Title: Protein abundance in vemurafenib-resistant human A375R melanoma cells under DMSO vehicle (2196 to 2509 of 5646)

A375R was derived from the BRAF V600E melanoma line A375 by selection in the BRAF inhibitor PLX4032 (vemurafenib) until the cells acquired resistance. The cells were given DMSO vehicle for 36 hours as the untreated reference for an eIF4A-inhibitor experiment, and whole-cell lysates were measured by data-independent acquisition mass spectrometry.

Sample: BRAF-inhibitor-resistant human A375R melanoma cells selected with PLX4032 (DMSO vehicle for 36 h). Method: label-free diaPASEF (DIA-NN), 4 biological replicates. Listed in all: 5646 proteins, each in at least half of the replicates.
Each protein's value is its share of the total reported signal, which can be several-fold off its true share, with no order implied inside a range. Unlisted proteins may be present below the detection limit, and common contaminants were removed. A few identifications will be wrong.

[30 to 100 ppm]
Gene	Protein id	Protein name
AAMP	Q13685	Angio-associated migratory cell protein
AAR2	Q9Y312	Protein AAR2 homolog
ACACA	Q13085	Acetyl-CoA carboxylase 1
ADGRE5	P48960	Adhesion G protein-coupled receptor E5
ADK	P55263	Adenosine kinase
AHCTF1	Q8WYP5	Protein ELYS
AIFM2	Q9BRQ8	Ferroptosis suppressor protein 1
AKAP9	Q99996	A-kinase anchor protein 9
AKT1S1	Q96B36	Proline-rich AKT1 substrate 1
ALG5	Q9Y673	Dolichyl-phosphate beta-glucosyltransferase
AMPD2	Q01433	AMP deaminase 2
AP1S1	P61966	AP-1 complex subunit sigma-1A
AP3S1	Q92572	AP-3 complex subunit sigma-1
APOBEC3B	Q9UH17	DNA dC->dU-editing enzyme APOBEC-3B
ARAP1	Q96P48	Arf-GAP with Rho-GAP domain, ANK repeat and PH domain-containing protein 1
ARFGAP2	Q8N6H7	ADP-ribosylation factor GTPase-activating protein 2
ARHGAP17	Q68EM7	Rho GTPase-activating protein 17
ARID4B	Q4LE39	AT-rich interactive domain-containing protein 4B
ARMH3	Q5T2E6	Armadillo-like helical domain-containing protein 3
ARPC1B	O15143	Actin-related protein 2/3 complex subunit 1B
ARPC3	O15145	Actin-related protein 2/3 complex subunit 3
ARPP19	P56211	cAMP-regulated phosphoprotein 19
ASCC2	Q9H1I8	Activating signal cointegrator 1 complex subunit 2
ASF1A	Q9Y294	Histone chaperone ASF1A
ATL3	Q6DD88	Atlastin-3
ATP6V0A1	Q93050	V-type proton ATPase 116 kDa subunit a 1
BAIAP2L2	Q6UXY1	BAR/IMD domain-containing adapter protein 2-like 2
BCAR1	P56945	Breast cancer anti-estrogen resistance protein 1
BCKDHB	P21953	2-oxoisovalerate dehydrogenase subunit beta, mitochondrial
BRD4	O60885	Bromodomain-containing protein 4
CAMK2D	Q13557	Calcium/calmodulin-dependent protein kinase type II subunit delta
CASP3	P42574	Caspase-3
CBX8	Q9HC52	Chromobox protein homolog 8
CCAR1	Q8IX12	Cell division cycle and apoptosis regulator protein 1
CCDC12	Q8WUD4	Coiled-coil domain-containing protein 12
CCDC137	Q6PK04	Coiled-coil domain-containing protein 137
CCDC51	Q96ER9	Mitochondrial potassium channel
CCNK	O75909	Cyclin-K
CD58	P19256	Lymphocyte function-associated antigen 3
CDC42BPA	Q5VT25	Serine/threonine-protein kinase MRCK alpha
CDH2	P19022	Cadherin-2
CDIPT	O14735	CDP-diacylglycerol--inositol 3-phosphatidyltransferase
CDK4	P11802	Cyclin-dependent kinase 4
CDK9	P50750	Cyclin-dependent kinase 9
CENPF	P49454	Centromere protein F
CEP41	Q9BYV8	Centrosomal protein of 41 kDa
CHAF1B	Q13112	Chromatin assembly factor 1 subunit B
CIAO2B	Q9Y3D0	Cytosolic iron-sulfur assembly component 2B
CMSS1	Q9BQ75	Protein CMSS1
CNOT1	A5YKK6	CCR4-NOT transcription complex subunit 1
CNOT3	O75175	CCR4-NOT transcription complex subunit 3
COPG2	Q9UBF2	Coatomer subunit gamma-2
CORO1A	P31146	Coronin-1A
CPD	O75976	Carboxypeptidase D
CPNE1	Q99829	Copine-1
CPSF1	Q10570	Cleavage and polyadenylation specificity factor subunit 1
CPSF2	Q9P2I0	Cleavage and polyadenylation specificity factor subunit 2
CTNNB1	P35222	Catenin beta-1
CTTNBP2NL	Q9P2B4	CTTNBP2 N-terminal-like protein
CUL2	Q13617	Cullin-2
CUL4B	Q13620	Cullin-4B
CYFIP1	Q7L576	Cytoplasmic FMR1-interacting protein 1
DCAF13	Q9NV06	DDB1- and CUL4-associated factor 13
DCAF7	P61962	DDB1- and CUL4-associated factor 7
DCTN4	Q9UJW0	Dynactin subunit 4
DCUN1D1	Q96GG9	DCN1-like protein 1
DDA1	Q9BW61	DET1- and DDB1-associated protein 1
DDX31	Q9H8H2	ATP-dependent DNA helicase DDX31
DHCR7	Q9UBM7	7-dehydrocholesterol reductase
DHPS	P49366	Deoxyhypusine synthase
DHX38	Q92620	Pre-mRNA-splicing factor ATP-dependent RNA helicase PRP16
DIDO1	Q9BTC0	Death-inducer obliterator 1
DNAJC3	Q13217	DnaJ homolog subfamily C member 3
DNASE2	O00115	Deoxyribonuclease-2-alpha
DNMBP	Q6XZF7	Dynamin-binding protein
DOHH	Q9BU89	Deoxyhypusine hydroxylase
DUSP4	Q13115	Dual specificity protein phosphatase 4
DYNC1LI2	O43237	Cytoplasmic dynein 1 light intermediate chain 2
EHBP1L1	Q8N3D4	EH domain-binding protein 1-like protein 1
EHD2	Q9NZN4	EH domain-containing protein 2
EIPR1	Q53HC9	EARP and GARP complex-interacting protein 1
EMC4	Q5J8M3	ER membrane protein complex subunit 4
EPDR1	Q9UM22	Mammalian ependymin-related protein 1
EXOC1	Q9NV70	Exocyst complex component 1
FTL	P02792	Ferritin light chain
GALK1	P51570	Galactokinase
GBE1	Q04446	1,4-alpha-glucan-branching enzyme
GCFC2	P16383	Intron Large complex component GCFC2
GEMIN4	P57678	Gem-associated protein 4
GET4	Q7L5D6	Golgi to ER traffic protein 4 homolog
GFUS	Q13630	GDP-L-fucose synthase
GIT1	Q9Y2X7	ARF GTPase-activating protein GIT1
GLYR1	Q49A26	Cytokine-like nuclear factor N-PAC
GNL2	Q13823	Nucleolar GTP-binding protein 2
GOLGB1	Q14789	Golgin subfamily B member 1
GPALPP1	Q8IXQ4	GPALPP motifs-containing protein 1
GPATCH4	Q5T3I0	G patch domain-containing protein 4
GSR	P00390	Glutathione reductase, mitochondrial
GSTM2	P28161	Glutathione S-transferase Mu 2
GSTM3	P21266	Glutathione S-transferase Mu 3
GTF3C2	Q8WUA4	General transcription factor 3C polypeptide 2
GTF3C5	Q9Y5Q8	General transcription factor 3C polypeptide 5
HAX1	O00165	HCLS1-associated protein X-1
HIBADH	P31937	3-hydroxyisobutyrate dehydrogenase, mitochondrial
HINT2	Q9BX68	Adenosine 5'-monophosphoramidase HINT2
HSD17B11	Q8NBQ5	Estradiol 17-beta-dehydrogenase 11
HSF1	Q00613	Heat shock factor protein 1
HSPA13	P48723	Heat shock 70 kDa protein 13
IDH3B	O43837	Isocitrate dehydrogenase [NAD] subunit beta, mitochondrial
IFITM3	Q01628	Interferon-induced transmembrane protein 3
IKBIP	Q70UQ0	Inhibitor of nuclear factor kappa-B kinase-interacting protein
IMP4	Q96G21	U3 small nucleolar ribonucleoprotein protein IMP4
INTS3	Q68E01	Integrator complex subunit 3
IPO11	Q9UI26	Importin-11
IQGAP3	Q86VI3	Ras GTPase-activating-like protein IQGAP3
IRF3	Q14653	Interferon regulatory factor 3
ISOC1	Q96CN7	Isochorismatase domain-containing protein 1
ITGA1	P56199	Integrin alpha-1
ITGA2	P17301	Integrin alpha-2
ITGA6	P23229	Integrin alpha-6
ITGB3	P05106	Integrin beta-3
KDSR	Q06136	3-ketodihydrosphingosine reductase
KGD4	P82909	Alpha-ketoglutarate dehydrogenase component 4
KIF11	P52732	Kinesin-like protein KIF11
KIF14	Q15058	Kinesin-like protein KIF14
KIF20B	Q96Q89	Kinesin-like protein KIF20B
LDLR	P01130	Low-density lipoprotein receptor
LENG1	Q96BZ8	Leukocyte receptor cluster member 1
LIG1	P18858	DNA ligase 1
LIN7C	Q9NUP9	Protein lin-7 homolog C
LRWD1	Q9UFC0	Leucine-rich repeat and WD repeat-containing protein 1
LUZP1	Q86V48	Leucine zipper protein 1
LYRM7	Q5U5X0	Complex III assembly factor LYRM7
MAGED2	Q9UNF1	Melanoma-associated antigen D2
MAK16	Q9BXY0	Protein MAK16 homolog
MAP1S	Q66K74	Microtubule-associated protein 1S
MAP2K1	Q02750	Dual specificity mitogen-activated protein kinase kinase 1
MAP7D1	Q3KQU3	MAP7 domain-containing protein 1
MAPK3	P27361	Mitogen-activated protein kinase 3
MAVS	Q7Z434	Mitochondrial antiviral-signaling protein
MBD3	O95983	Methyl-CpG-binding domain protein 3
ME1	P48163	NADP-dependent malic enzyme
MED23	Q9ULK4	Mediator of RNA polymerase II transcription subunit 23
MEPCE	Q7L2J0	7SK snRNA methylphosphate capping enzyme
MGA	Q8IWI9	MAX gene-associated protein
MIX23	Q4VC31	Protein MIX23
MLKL	Q8NB16	Mixed lineage kinase domain-like protein
MOCS2	O96007	Molybdopterin synthase catalytic subunit
MOCS3	O95396	Adenylyltransferase and sulfurtransferase MOCS3
MORF4L1	Q9UBU8	Mortality factor 4-like protein 1
MRPL13	Q9BYD1	Large ribosomal subunit protein uL13m
MRPL20	Q9BYC9	Large ribosomal subunit protein bL20m
MRPL24	Q96A35	Large ribosomal subunit protein uL24m
MRPL42	Q9Y6G3	Large ribosomal subunit protein mL42
MRPL9	Q9BYD2	Large ribosomal subunit protein bL9m
MRPS11	P82912	Small ribosomal subunit protein uS11m
MRPS18A	Q9NVS2	Large ribosomal subunit protein mL66
MRPS18B	Q9Y676	Small ribosomal subunit protein mS40
MRPS21	P82921	Small ribosomal subunit protein bS21m
MRPS28	Q9Y2Q9	Small ribosomal subunit protein bS1m
MRPS31	Q92665	Small ribosomal subunit protein mS31
MRPS35	P82673	Small ribosomal subunit protein mS35
MRPS5	P82675	Small ribosomal subunit protein uS5m
MRRF	Q96E11	Ribosome-recycling factor, mitochondrial
MTCH1	Q9NZJ7	Mitochondrial carrier homolog 1
MTX1	Q13505	Metaxin-1
MYO18A	Q92614	Unconventional myosin-XVIIIa
MYO1B	O43795	Unconventional myosin-Ib
NAA25	Q14CX7	N-alpha-acetyltransferase 25, NatB auxiliary subunit
NAGK	Q9UJ70	N-acetyl-D-glucosamine kinase
NDC1	Q9BTX1	Nucleoporin NDC1
NDE1	Q9NXR1	Nuclear distribution protein nudE homolog 1
NDRG3	Q9UGV2	Protein NDRG3
NDUFA12	Q9UI09	NADH dehydrogenase [ubiquinone] 1 alpha subcomplex subunit 12
NDUFB9	A0A3B3IT57	NADH dehydrogenase [ubiquinone] 1 beta subcomplex subunit 9
NDUFC2	O95298	NADH dehydrogenase [ubiquinone] 1 subunit C2
NECAP2	Q9NVZ3	Adaptin ear-binding coat-associated protein 2
NELFA	Q9H3P2	Negative elongation factor A
NELFB	Q8WX92	Negative elongation factor B
NFU1	Q9UMS0	NFU1 iron-sulfur cluster scaffold homolog, mitochondrial
NHERF2	Q15599	Na(+)/H(+) exchange regulatory cofactor NHE-RF2
NHP2	Q9NX24	H/ACA ribonucleoprotein complex subunit 2
NIBAN1	Q9BZQ8	Protein Niban 1
NIPSNAP3A	Q9UFN0	Protein NipSnap homolog 3A
NLN	Q9BYT8	Neurolysin, mitochondrial
NNT	Q13423	NAD(P) transhydrogenase, mitochondrial
NOL10	Q9BSC4	Nucleolar protein 10
NOL9	Q5SY16	Polynucleotide 5'-hydroxyl-kinase NOL9
NUBP1	P53384	Cytosolic Fe-S cluster assembly factor NUBP1
NUP153	P49790	Nuclear pore complex protein Nup153
NUP160	Q12769	Nuclear pore complex protein Nup160
NUP85	Q9BW27	Nuclear pore complex protein Nup85
OGFOD1	Q8N543	Prolyl 3-hydroxylase OGFOD1
OSBP	P22059	Oxysterol-binding protein 1
OTUD5	Q96G74	OTU domain-containing protein 5
OXCT1	P55809	Succinyl-CoA:3-ketoacid coenzyme A transferase 1, mitochondrial
PACSIN2	Q9UNF0	Protein kinase C and casein kinase substrate in neurons protein 2
PCBD1	P61457	Pterin-4-alpha-carbinolamine dehydratase
PCM1	Q15154	Pericentriolar material 1 protein
PCYT1A	P49585	Choline-phosphate cytidylyltransferase A
PDLIM4	P50479	PDZ and LIM domain protein 4
PDPR	Q8NCN5	Pyruvate dehydrogenase phosphatase regulatory subunit, mitochondrial
PDXK	O00764	Pyridoxal kinase
PEF1	Q9UBV8	Peflin
PHC2	Q8IXK0	Polyhomeotic-like protein 2
PHIP	Q8WWQ0	PH-interacting protein
PIGU	Q9H490	GPI-anchor transamidase component PIGU
PML	P29590	Protein PML
PNKP	Q96T60	Bifunctional polynucleotide phosphatase/kinase
PNPLA6	Q8IY17	Patatin-like phospholipase domain-containing protein 6
PNPO	Q9NVS9	Pyridoxine-5'-phosphate oxidase
POGLUT2	Q6UW63	Protein O-glucosyltransferase 2
POLD1	P28340	DNA polymerase delta catalytic subunit
POLE3	Q9NRF9	DNA polymerase epsilon subunit 3
POLR1D	P0DPB6	DNA-directed RNA polymerases I and III subunit RPAC2
POLR2A	P24928	DNA-directed RNA polymerase II subunit RPB1
POLR3F	Q9H1D9	DNA-directed RNA polymerase III subunit RPC6
PON2	A0A0J9YXF2	Paraoxonase
PPIL4	Q8WUA2	Peptidyl-prolyl cis-trans isomerase-like 4
PPP1R7	Q15435	Protein phosphatase 1 regulatory subunit 7
PPP6R3	Q5H9R7	Serine/threonine-protein phosphatase 6 regulatory subunit 3
PRKCI	P41743	Protein kinase C iota type
PRPSAP2	O60256	Phosphoribosyl pyrophosphate synthase-associated protein 2
PRRC1	Q96M27	Protein PRRC1
PRRC2A	P48634	Protein PRRC2A
PSME4	Q14997	Proteasome activator complex subunit 4
PTCD3	Q96EY7	Small ribosomal subunit protein mS39
PTDSS1	P48651	Phosphatidylserine synthase 1
PTRH2	Q9Y3E5	Peptidyl-tRNA hydrolase 2, mitochondrial
PURB	Q96QR8	Transcriptional regulator protein Pur-beta
RABGGTB	P53611	Geranylgeranyl transferase type-2 subunit beta
RB1	P06400	Retinoblastoma-associated protein
RBBP5	Q15291	Retinoblastoma-binding protein 5
RBM34	P42696	RNA-binding protein 34
RDH11	Q8TC12	Retinol dehydrogenase 11
RGS10	O43665	Regulator of G-protein signaling 10
RHOG	P84095	Rho-related GTP-binding protein RhoG
RLIG1	Q8N999	RNA ligase 1
RNF2	Q99496	E3 ubiquitin-protein ligase RING2
RPL22L1	Q6P5R6	Ribosomal protein eL22-like
RPP30	P78346	Ribonuclease P protein subunit p30
RPS29	P62273	Small ribosomal subunit protein uS14
RRP15	Q9Y3B9	RRP15-like protein
RRP8	O43159	Ribosomal RNA-processing protein 8
RTF2	Q9BY42	Replication termination factor 2
SAR1B	Q9Y6B6	Small COPII coat GTPase SAR1B
SARS2	Q9NP81	Serine--tRNA ligase, mitochondrial
SCAF8	Q9UPN6	SR-related and CTD-associated factor 8
SCFD1	Q8WVM8	Sec1 family domain-containing protein 1
SDAD1	Q9NVU7	Protein SDA1 homolog
SDC1	P18827	Syndecan-1
SEC16A	A0A8I5KPG1	Protein transport protein sec16
SENP3	Q9H4L4	Sentrin-specific protease 3
SHMT1	P34896	Serine hydroxymethyltransferase, cytosolic
SKIC2	Q15477	Superkiller complex protein 2
SLC1A4	P43007	Neutral amino acid transporter A
SLTM	Q9NWH9	SAFB-like transcription modulator
SMAD2	Q15796	Mothers against decapentaplegic homolog 2
SMARCB1	Q12824	SWI/SNF-related matrix-associated actin-dependent regulator of chromatin subfamily B member 1
SMNDC1	O75940	Survival of motor neuron-related-splicing factor 30
SNF8	Q96H20	Vacuolar-sorting protein SNF8
SOD2	P04179	Superoxide dismutase [Mn], mitochondrial
SPAG9	O60271	C-Jun-amino-terminal kinase-interacting protein 4
SPART	Q8N0X7	Spartin
SPR	P35270	Sepiapterin reductase
SSU72	Q9NP77	RNA polymerase II subunit A C-terminal domain phosphatase SSU72
STAM2	O75886	Signal transducing adapter molecule 2
STK4	Q13043	Serine/threonine-protein kinase 4
STX10	O60499	Syntaxin-10
STX7	O15400	Syntaxin-7
STXBP1	P61764	Syntaxin-binding protein 1
STXBP3	O00186	Syntaxin-binding protein 3
SUOX	P51687	Sulfite oxidase, mitochondrial
SYMPK	Q92797	Symplekin
TAB1	Q15750	TGF-beta-activated kinase 1 and MAP3K7-binding protein 1
TANC2	A0A8I5KXR5	Tetratricopeptide repeat, ankyrin repeat and coiled-coil containing 2
TARS2	Q9BW92	Threonine--tRNA ligase, mitochondrial
TELO2	Q9Y4R8	Telomere length regulation protein TEL2 homolog
TES	Q9UGI8	Testin
TGOLN2	O43493	Trans-Golgi network integral membrane protein 2
THOC6	Q86W42	THO complex subunit 6
THYN1	Q9P016	Thymocyte nuclear protein 1
TIMP3	P35625	Metalloproteinase inhibitor 3
TKFC	Q3LXA3	Triokinase/FMN cyclase
TMED5	Q9Y3A6	Transmembrane emp24 domain-containing protein 5
TMEM214	Q6NUQ4	Transmembrane protein 214
TMTC3	Q6ZXV5	Protein O-mannosyl-transferase TMTC3
TMX3	Q96JJ7	Protein disulfide-isomerase TMX3
TNKS1BP1	Q9C0C2	182 kDa tankyrase-1-binding protein
TOMM20	Q15388	Mitochondrial import receptor subunit TOM20 homolog
TOR1A	O14656	Torsin-1A
TOR1AIP2	Q8NFQ8	Torsin-1A-interacting protein 2
TP53I3	Q53FA7	Quinone oxidoreductase PIG3
TRIR	Q9BQ61	Telomerase RNA component interacting RNase
TRRAP	Q9Y4A5	Transformation/transcription domain-associated protein
TRUB1	Q8WWH5	Pseudouridylate synthase TRUB1
TTC27	Q6P3X3	Tetratricopeptide repeat protein 27
TXN2	Q99757	Thioredoxin, mitochondrial
TXNL4A	P83876	Thioredoxin-like protein 4A
UBA3	Q8TBC4	NEDD8-activating enzyme E1 catalytic subunit
UBA5	A0A804HJ86	Ubiquitin-like modifier-activating enzyme 5
UBE2C	O00762	Ubiquitin-conjugating enzyme E2 C
UBE2L6	O14933	Ubiquitin/ISG15-conjugating enzyme E2 L6
UBE2S	Q16763	Ubiquitin-conjugating enzyme E2 S
UBXN4	Q92575	UBX domain-containing protein 4
UQCC2	Q9BRT2	Ubiquinol-cytochrome c reductase complex assembly factor 2
URB1	O60287	Nucleolar pre-ribosomal-associated protein 1
UTRN	P46939	Utrophin
VKORC1L1	A0A3B3ISV4	vitamin-K-epoxide reductase (warfarin-sensitive)
VPS51	Q9UID3	Vacuolar protein sorting-associated protein 51 homolog
WDR26	A0A499FIZ0	WD repeat-containing protein 26
WTAP	Q15007	Pre-mRNA-splicing regulator WTAP
ZC3H18	Q86VM9	Zinc finger CCCH domain-containing protein 18
ZC3H4	Q9UPT8	Zinc finger CCCH domain-containing protein 4